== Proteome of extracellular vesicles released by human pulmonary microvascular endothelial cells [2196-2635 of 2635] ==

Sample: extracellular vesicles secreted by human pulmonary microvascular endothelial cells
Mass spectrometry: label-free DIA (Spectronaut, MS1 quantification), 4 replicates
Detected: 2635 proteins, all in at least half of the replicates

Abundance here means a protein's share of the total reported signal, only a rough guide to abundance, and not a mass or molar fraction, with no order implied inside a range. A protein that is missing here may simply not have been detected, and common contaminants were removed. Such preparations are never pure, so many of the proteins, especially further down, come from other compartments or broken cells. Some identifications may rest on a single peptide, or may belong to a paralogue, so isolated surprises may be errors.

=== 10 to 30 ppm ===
symbol	accession	known_location
CLPP	Q16740	mitochondrion
ELOC	Q15369	nucleus
NAGLU	P54802	lysosome
NNT	Q13423	mitochondrion
STAT3	P40763	cytoplasm and nucleus
TTC27	Q6P3X3	
VASP	P50552	cytoplasm and cytoskeleton
VEGFC	P49767	secreted

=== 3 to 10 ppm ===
gene	accession	known_location
AAMP	Q13685	cell membrane and cytoplasm
AASDHPPT	Q9NRN7	cytoplasm and cytosol
ABI2	Q9NYB9	cytoplasm and nucleus
ACBD3	Q9H3P7	Golgi and mitochondrion
ACSL3	O95573	mitochondrion and peroxisome
ACVR1	Q04771	membrane
ADA	P00813	cell membrane and cell junction
ADRB2	P07550	cell membrane and early endosome
AFDN	P55196	cell junction and adherens junction
AK3	Q9UIJ7	mitochondrion
AKR1C3	P42330	cytoplasm
ARHGEF2	Q92974	cytoplasm and cytoskeleton
ARL6IP5	O75915	endoplasmic reticulum and cell membrane
ARSA	P15289	endoplasmic reticulum and lysosome
ARSK	Q6UWY0	secreted and lysosome
ASPH	Q12797	endoplasmic reticulum and sarcoplasmic reticulum membrane
ATF6B	Q99941	endoplasmic reticulum and nucleus
ATL2	Q8NHH9	endoplasmic reticulum
B4GALT7	Q9UBV7	Golgi
BABAM2	Q9NXR7	cytoplasm and nucleus
BCAP31	P51572	endoplasmic reticulum
BCAT2	O15382	mitochondrion
BLVRB	P30043	cytoplasm
BST2	Q10589	Golgi and cell membrane
C1QBP	Q07021	mitochondrion and nucleus
CAD	P27708	cytoplasm and nucleus
CAVIN2	O95810	cytoplasm and cytosol
CBS	P35520	cytoplasm and nucleus
CBX5	P45973	nucleus and chromosome
CC2D1B	Q5T0F9	nucleus
CCAR1	Q8IX12	cytoplasm and perinuclear region
CCNK	O75909	nucleus
CCS	O14618	cytoplasm
CDK7	P50613	nucleus and cytoplasm
CHLSN	Q9BRJ6	secreted
CHPF	Q8IZ52	Golgi and cytoplasm
CLEC3B	P05452	secreted
CLTCL1	P53675	cytoplasmic vesicle membrane and membrane
CNNM3	Q8NE01	cell membrane
CNOT1	A5YKK6	cytoplasm and p-body
COPE	O14579	cytoplasm and Golgi
COPS7B	Q9H9Q2	cytoplasm and nucleus
COX6C	P09669	mitochondrion
CPE	P16870	cytoplasmic vesicle and secretory vesicle
CPS1	P31327	mitochondrion and nucleus
CRYZL1	O95825	early endosome
CSNK2B	P67870	nucleus
CSRP2	Q16527	nucleus
CTR9	Q6PD62	nucleus
CWF19L1	Q69YN2	
CZIB	Q9NWV4	
DBI	P07108	endoplasmic reticulum and Golgi
DCLK1	O15075	
DDX19A/DDX19B	Q9NUU7	cytoplasm and nucleus
DDX27	Q96GQ7	nucleus and nucleolus
DDX46	Q7L014	nucleus and cajal body
DHPS	P49366	
DIAPH2	O60879	cytoplasm and cytosol
DIPK2A	Q8NDZ4	cytoplasmic vesicle and copi-coated vesicle
DNAJC8	O75937	nucleus
DPP7	Q9UHL4	lysosome and cytoplasmic vesicle
DUT	P33316	nucleus and mitochondrion
DYNLT3	P51808	nucleus and cytoplasm
ECH1	Q13011	mitochondrion and peroxisome
ECI1	P42126	mitochondrion
EDF1	O60869	cytoplasm and nucleus
EIF2B4	Q9UI10	cytoplasm and cytosol
EIF4B	P23588	
EMC2	Q15006	endoplasmic reticulum
EMG1	Q92979	nucleus and nucleolus
ENPP2	Q13822	secreted
ENTPD6	O75354	Golgi and secreted
EPHX1	P07099	microsome membrane and endoplasmic reticulum
ERP29	P30040	endoplasmic reticulum and melanosome
EXOSC7	Q15024	nucleus and nucleolus
F8A1	P23610	cytoplasm and nucleus
FAM120A	Q9NZB2	cytoplasm and cell membrane
FBN2	P35556	secreted and extracellular space
FBXO22	Q8NEZ5	cytoplasm and nucleus
FKBP15	Q5T1M5	cytoplasm and cell projection
FKBP2	P26885	endoplasmic reticulum
FMNL3	Q8IVF7	cytoplasm and cell membrane
FMR1	Q06787	cytoplasm and cytoplasmic ribonucleoprotein granule
FUBP3	Q96I24	nucleus
FXR1	P51114	cytoplasm and cytoplasmic ribonucleoprotein granule
GDF11	O95390	secreted
GEMIN5	Q8TEQ6	nucleus and nucleoplasm
GFM1	Q96RP9	mitochondrion
GINM1	Q9NU53	membrane
GOLIM4	O00461	Golgi and endosome membrane
HDGFL2	Q7Z4V5	nucleus and cytoplasm
HHIP	Q96QV1	cell membrane and secreted
HIBCH	Q6NVY1	mitochondrion
HINT2	Q9BX68	mitochondrion
HLA-F	P30511	cell membrane and early endosome membrane
HTATSF1	O43719	nucleus and chromosome
IFI35	P80217	cytoplasm and nucleus
IFIT1	P09914	cytoplasm
IGBP1	P78318	cytoplasm
IK	Q13123	nucleus and nucleoplasm
IMP3	Q9NV31	nucleus and nucleolus
IMPA1	P29218	cytoplasm
ITCH	Q96J02	cell membrane and cytoplasm
ITGA7	Q13683	membrane
JAK1	P23458	endomembrane system
KIF5C	O60282	cytoplasm and cytoskeleton
KIFBP	Q96EK5	cytoplasm and cytoskeleton
KLC2	Q9H0B6	cytoplasm and cytoskeleton
KRAS	P01116	cell membrane and endomembrane system
KYNU	Q16719	cytoplasm and cytosol
LAMA2	P24043	secreted and extracellular space
LGMN	Q99538	lysosome
LRRC40	Q9H9A6	
LRRC47	Q8N1G4	
LRRFIP1	Q32MZ4	nucleus and cytoplasm
LSM3	P62310	nucleus
LYPLA2	O95372	cytoplasm
MAG	P20916	cell membrane and membrane raft
MAOA	P21397	mitochondrion
MAPRE2	Q15555	cytoplasm and cytoskeleton
MATR3	P43243	nucleus
MBNL2/MBNL1	Q5VZF2	nucleus and cytoplasm
MCCC1	Q96RQ3	mitochondrion
MED24	O75448	nucleus
METRNL	Q641Q3	secreted
MON2	Q7Z3U7	early endosome membrane
MOV10	Q9HCE1	cytoplasm and p-body
MRE11	P49959	nucleus and chromosome
MRTO4	Q9UKD2	nucleus and nucleolus
MSH2	P43246	nucleus and chromosome
MST1	P26927	secreted
MTPN	P58546	cytoplasm and nucleus
MVB12A	Q96EY5	cytoplasm and nucleus
NAA25	Q14CX7	cytoplasm
NADK2	Q4G0N4	mitochondrion
NCEH1	Q6PIU2	cell membrane and microsome
NDUFA4	O00483	mitochondrion
NECTIN3	Q9NQS3	cell membrane and postsynaptic cell membrane
NEO1	Q92859	cell membrane
NFS1	Q9Y697	mitochondrion and cytoplasm
NIPSNAP2	O75323	mitochondrion
NIPSNAP3A	Q9UFN0	cytoplasm and cytosol
NIT1	Q86X76	mitochondrion and cytoplasm
NLN	Q9BYT8	mitochondrion and cytoplasm
NMD3	Q96D46	cytoplasm and nucleus
NOP10	Q9NPE3	nucleus and nucleolus
NOP2	P46087	nucleus and nucleolus
NPEPL1	Q8NDH3	
NR2C2AP	Q86WQ0	nucleus
NUCB2	P80303	Golgi and membrane
NUDT1	P36639	cytoplasm and cytosol
NUP107	P57740	nucleus and nuclear pore complex
NUP155	O75694	nucleus and nuclear pore complex
NUP160	Q12769	nucleus and nuclear pore complex
OAS2	P29728	cytoplasm and perinuclear region
OTUD6B	Q8N6M0	
P4HA1	P13674	endoplasmic reticulum
PABPC4	Q13310	cytoplasm
PAF1	Q8N7H5	nucleus
PARVB	Q9HBI1	cell junction and focal adhesion
PAXX	Q9BUH6	nucleus and chromosome
PCCB	P05166	mitochondrion
PCDH1	Q08174	cell junction and cell membrane
PCK2	Q16822	mitochondrion
PDCD4	Q53EL6	nucleus and cytoplasm
PDLIM5	Q96HC4	postsynaptic density and presynapse
PES1	O00541	nucleus and nucleolus
PHPT1	Q9NRX4	cytoplasm
PLAUR	Q03405	cell membrane and cell projection
PLCD3	Q8N3E9	membrane and cytoplasm
PLCH1	Q4KWH8	cytoplasm and membrane
PNPT1	Q8TCS8	cytoplasm and mitochondrion
POFUT2	Q9Y2G5	endoplasmic reticulum and Golgi
POLA1	P09884	nucleus and cytoplasm
POLD1	P28340	nucleus
POLR1C	O15160	nucleus and nucleolus
PPA2	Q9H2U2	mitochondrion
PPID	Q08752	cytoplasm and nucleus
PPIH	O43447	nucleus and cytoplasm
PPIL3	Q9H2H8	
PPM1F	P49593	
PPP1R14A	Q96A00	cytoplasm
PPP1R8	Q12972	nucleus and cytoplasm
PPP2R5E	Q16537	cytoplasm
PRIM1	P49642	
PRPSAP1	Q14558	
PRSS12	P56730	secreted
PSG8	Q9UQ74	secreted
PSMD9	O00233	
PSMG1	O95456	cytoplasm and endoplasmic reticulum
PTMA	P06454	nucleus
PTPN1	P18031	endoplasmic reticulum
PTPRS	Q13332	cell membrane and cell projection
PWP2	Q15269	nucleus and nucleolus
QDPR	P09417	
RAB3GAP2	Q9H2M9	cytoplasm and endoplasmic reticulum
RAB6C	Q9H0N0	nucleus and cytoplasm
RAB9A	P51151	cell membrane and endoplasmic reticulum
RABGAP1	Q9Y3P9	cytoplasm and cytosol
RABGGTB	P53611	
RANBP2	P49792	nucleus and nuclear pore complex
RANBP3	Q9H6Z4	cytoplasm and nucleus
RANBP6	O60518	cytoplasm and nucleus
RBBP5	Q15291	nucleus
RBM14	Q96PK6	nucleus and nucleolus
RBM25	P49756	nucleus and cytoplasm
RCN1	Q15293	endoplasmic reticulum
RFC2	P35250	nucleus
RNF149	Q8NC42	membrane
RPF2	Q9H7B2	nucleus and nucleolus
RPP40	O75818	nucleus and nucleolus
RPS29	P62273	cytoplasm and cytosol
RRAGC/RRAGD	Q9HB90	cytoplasm and nucleus
RTRAF	Q9Y224	nucleus and cytoplasm
RUFY1	Q96T51	early endosome membrane
RUNDC3A	Q59EK9	
S100A13	Q99584	cytoplasm and secreted
S100A14	Q9HCY8	cytoplasm
S1PR2	O95136	cell membrane
SCFD1	Q8WVM8	cytoplasm and endoplasmic reticulum
SCPEP1	Q9HB40	secreted
SDC1	P18827	membrane and secreted
SEC24D	O94855	cytoplasmic vesicle and copii-coated vesicle membrane
SEPTIN3	Q9UH03	cytoplasm and cytoskeleton
SEPTIN6	Q14141	cytoplasm and cytoskeleton
SERBP1	Q8NC51	cytoplasm and nucleus
SFN	P31947	cytoplasm and nucleus
SGCE	O43556	cell membrane and sarcolemma
SH3BGRL	O75368	cytoplasm and cytosol
SKIC3	Q6PGP7	cytoplasm and nucleus
SKIC8	Q9GZS3	nucleus and cytoplasm
SLC19A1	P41440	cell membrane and apical cell membrane
SLC39A6	Q13433	cell membrane and cell projection
SLC43A1	O75387	cell membrane and apical cell membrane
SLC4A2/SLC4A3	P04920	apical cell membrane and basolateral cell membrane
SLC4A7	Q9Y6M7	basolateral cell membrane and apical cell membrane
SLC7A2	P52569	cell membrane
SMARCE1	Q969G3	nucleus
SMPDL3A	Q92484	secreted
SNRPC	P09234	nucleus
SNX18	Q96RF0	endomembrane system and endosome membrane
SRPK1	Q96SB4	cytoplasm and nucleus
SRRT	Q9BXP5	nucleus and nucleoplasm
SRSF5	Q13243	nucleus
STAG1	Q8WVM7	nucleus and chromosome
STAT1	P42224	cytoplasm and nucleus
STRN3	Q13033	cytoplasm and membrane
SUPT5H	O00267	nucleus
SUPT6H	Q7KZ85	nucleus
SUSD5	O60279	membrane
TACO1	Q9BSH4	mitochondrion
TCOF1	Q13428	nucleus and nucleolus
TGFBR3	Q03167	cell membrane and secreted
THOC5	Q13769	nucleus and cytoplasm
THOC6	Q86W42	nucleus
TIAL1	Q01085	nucleus and cytoplasm
TLN2	Q9Y4G6	cytoplasm and cell junction
TM9SF2	Q99805	endosome membrane and Golgi
TMX3	Q96JJ7	endoplasmic reticulum
TNFRSF10A	O00220	cell membrane and membrane raft
TOM1L2	Q6ZVM7	
TPMT	P51580	cytoplasm
TRMT6	Q9UJA5	nucleus
TXNDC17	Q9BRA2	cytoplasm
UBAC1	Q9BSL1	cytoplasm
UBE3A	Q05086	cytoplasm and nucleus
UBTD2	Q8WUN7	cytoplasm
UBXN4	Q92575	endoplasmic reticulum and nucleus
UBXN7	O94888	nucleus
UEVLD	Q8IX04	
UGDH	O60701	
UGGT1	Q9NYU2	endoplasmic reticulum
UGGT2	Q9NYU1	endoplasmic reticulum
UMAD1	C9J7I0	
UMPS	P11172	
UNC119B/UNC119	A6NIH7	cell projection and cilium
UNC45A	Q9H3U1	cytoplasm and perinuclear region
USP15	Q9Y4E8	cytoplasm and nucleus
UTP18	Q9Y5J1	nucleus and nucleolus
VPS18	Q9P253	late endosome membrane and lysosome
VPS26B	Q4G0F5	cytoplasm and membrane
WASHC1/WASH4P/WASH3P/…	A8K0Z3	early endosome membrane and recycling endosome membrane
WDR5	P61964	nucleus
XPO5	Q9HAV4	nucleus and cytoplasm
ZC3H15	Q8WU90	cytoplasm and nucleus
ZFPL1	O95159	Golgi
ZNF207	O43670	nucleus and chromosome
ZRANB2	O95218	nucleus
ZW10	O43264	cytoplasm and endoplasmic reticulum

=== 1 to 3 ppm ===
gene	accession	known_location
ADAMTS4	O75173	secreted and extracellular space
ADAR	P55265	cytoplasm and nucleus
ANTXR1	Q9H6X2	cell membrane and cell projection
ARMT1	Q9H993	
ARSB	P15848	lysosome and cell surface
ASNS	P08243	
ATP2B1	P20020	cell membrane and basolateral cell membrane
ATP5MK	Q96IX5	mitochondrion
ATP8B1	O43520	cell membrane and apical cell membrane
ATXN2L	Q8WWM7	membrane and cytoplasm
AZIN2	Q96A70	nucleus and cytoplasm
BCCIP	Q9P287	nucleus and cytoplasm
BTN2A1	Q7KYR7	membrane
BUD31	P41223	nucleus
CDC16	Q13042	cytoplasm and cytoskeleton
CDC27	P30260	nucleus and cytoplasm
CFD	P00746	secreted
CHST3	Q7LGC8	Golgi
CHSY1	Q86X52	Golgi and secreted
CNOT9	Q92600	nucleus and cytoplasm
CPSF1	Q10570	nucleus and nucleoplasm
CPSF3	Q9UKF6	nucleus
CRLF3	Q8IUI8	cytoplasm
CTPS2	Q9NRF8	
DHRS4	Q9BTZ2	peroxisome and nucleus
DHX36	Q9H2U1	nucleus and cytoplasm
DIABLO	Q9NR28	mitochondrion and cytoplasm
DNER	Q8NFT8	cell membrane
DNHD1	Q96M86	cell projection and cilium
EIF2B2	P49770	cytoplasm and cytosol
EIF2B3	Q9NR50	cytoplasm and cytosol
FKBP10	Q96AY3	endoplasmic reticulum
FTL	P02792	cytoplasmic vesicle and autophagosome
GCLM	P48507	
GDAP1	Q8TB36	mitochondrion and cytoplasm
GINS3	Q9BRX5	nucleus and chromosome
GINS4	Q9BRT9	nucleus and chromosome
GNL1	P36915	
GSTA1/GSTA2	P08263	cytoplasm
GYPC	P04921	cell membrane
HEATR1	Q9H583	nucleus and nucleolus
HMGB3	O15347	nucleus and chromosome
HPSE	Q9Y251	lysosome and secreted
IDS	P22304	lysosome
IGF2BP3	O00425	nucleus and cytoplasm
IQGAP3	Q86VI3	
IRGQ	Q8WZA9	lysosome and cytoplasmic vesicle
KCT2	Q8NC54	membrane
KDM1A	O60341	nucleus and chromosome
LPP	Q93052	nucleus and cytoplasm
LRRC59	Q96AG4	microsome membrane and endoplasmic reticulum
LXN	Q9BS40	cytoplasm
MACF1	Q9UPN3	cytoplasm and cytoskeleton
MEGF6	O75095	secreted
MGRN1	O60291	early endosome and cytoplasm
NAA10	P41227	cytoplasm and nucleus
NCAPD2	Q15021	nucleus and cytoplasm
NCAPG	Q9BPX3	nucleus and cytoplasm
NDST1	P52848	Golgi
NELFCD	Q8IXH7	nucleus
NUP50	Q9UKX7	nucleus and nuclear pore complex
PDXK	O00764	cytoplasm and cytosol
PHAX	Q9H814	nucleus and nucleoplasm
PMM2	O15305	cytoplasm
POLA2	Q14181	nucleus
POLR2A	P24928	nucleus and cytoplasm
PPIL1	Q9Y3C6	nucleus
RAB13	P51153	cell membrane and cytoplasmic vesicle membrane
RRP12	Q5JTH9	nucleus and nucleolus
RTCA	O00442	nucleus and nucleoplasm
SAFB	Q15424	nucleus
SAFB2	Q14151	cytoplasm and nucleus
SEH1L	Q96EE3	chromosome and centromere
SERPINB9	P50453	cytoplasm
SF1	Q15637	nucleus
SLC17A5	Q9NRA2	basolateral cell membrane and cytoplasmic vesicle
SMARCA4	P51532	nucleus
SNRPB2	P08579	nucleus
SNX27	Q96L92	early endosome membrane and cytoplasm
SQSTM1	Q13501	cytoplasmic vesicle and autophagosome
SRP19	P09132	cytoplasm and nucleus
SRSF9	Q13242	nucleus
STRBP	Q96SI9	cytoplasm
TIE1	P35590	cell membrane
TMED2	Q15363	cytoplasmic vesicle membrane and cytoplasmic vesicle
TMED4	Q7Z7H5	endoplasmic reticulum
TMEM150C	B9EJG8	cell membrane and lysosome
TMEM256	Q8N2U0	membrane
TMEM9	Q9P0T7	lysosome and late endosome membrane
TMOD3	Q9NYL9	cytoplasm and cytoskeleton
TNFRSF10D	Q9UBN6	membrane
TNS2	Q63HR2	cell junction and focal adhesion
TSPYL2	Q9H2G4	nucleus and cytoplasm
TWSG1	Q9GZX9	secreted
UBQLN2	Q9UHD9	cytoplasm and nucleus
WDR33	Q9C0J8	nucleus
WRNIP1	Q96S55	nucleus and cytoplasm
YBX3	P16989	cytoplasm and nucleus
ZNF382	Q96SR6	nucleus

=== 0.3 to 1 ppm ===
symbol	accession	known_location
ACOT2/ACOT1	P49753	mitochondrion
AKT3	Q9Y243	nucleus and cytoplasm
CD276	Q5ZPR3	membrane
CHRAC1	Q9NRG0	nucleus
DOP1B	Q9Y3R5	early endosome membrane and Golgi
EEF1AKMT4/EEF1AKMT4-ECE2	P0DPD7	
EXOSC8	Q96B26	cytoplasm and nucleus
GALNT10	Q86SR1	Golgi
HMGN5	P82970	nucleus
IL6	P05231	secreted
IPO8	O15397	cytoplasm and nucleus
NELL2	Q99435	secreted
PGAM5	Q96HS1	mitochondrion
PPP4R2	Q9NY27	cytoplasm and cytoskeleton
PSME4	Q14997	cytoplasm and cytosol
RDH14	Q9HBH5	
RNF123	Q5XPI4	cytoplasm
RPS6KA3	P51812	nucleus and cytoplasm
SACM1L	Q9NTJ5	endoplasmic reticulum and Golgi
SPCS3	P61009	endoplasmic reticulum
SRSF11	Q05519	nucleus
STING1	Q86WV6	endoplasmic reticulum and cytoplasm
STRN	O43815	cytoplasm and membrane
STX2	P32856	membrane
TBL3	Q12788	nucleus and nucleolus
TCEA1	P23193	nucleus
TMEM163	Q8TC26	cytoplasmic vesicle and secretory vesicle
UFM1	P61960	nucleus and cytoplasm
USP11	P51784	nucleus and cytoplasm
WDR12	Q9GZL7	nucleus and nucleolus

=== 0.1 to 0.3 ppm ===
gene_name	protein_id	known_location
AGA	P20933	lysosome
CISD2	Q8N5K1	endoplasmic reticulum and mitochondrion
KNTC1	P50748	cytoplasm and nucleus
MAP1S	Q66K74	nucleus and cytoplasm
NCOA5	Q9HCD5	nucleus
NUCKS1	Q9H1E3	nucleus and chromosome
OGFR	Q9NZT2	cytoplasm and nucleus
PDCD5	O14737	
SMPD1	P17405	lysosome and lipid droplet

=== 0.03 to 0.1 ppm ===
gene	protein_id
NOLC1	Q14978
PDAP1	Q13442

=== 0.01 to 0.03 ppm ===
gene	protein_id	known_location
EHBP1L1	Q8N3D4	endosome

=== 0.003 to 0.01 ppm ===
gene	accession	known_location
GSTT1	P30711	cytoplasm

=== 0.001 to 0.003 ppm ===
gene	accession	known_location
CLIC3	O95833	nucleus and membrane